N6-Methyl-2'-deoxyadenosine

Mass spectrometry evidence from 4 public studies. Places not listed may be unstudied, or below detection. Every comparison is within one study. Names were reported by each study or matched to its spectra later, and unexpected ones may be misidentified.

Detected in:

blood plasma (Mus musculus) | 1 study
cecal contents (Mus musculus) | 1 study
cultured cells (Porphyromonas gingivalis) | 1 study

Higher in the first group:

fiber-rich diet vs fiber-free diet — cecal contents of specific-pathogen-free female BALB/c mice — quantified only in Fiber-rich (n=4)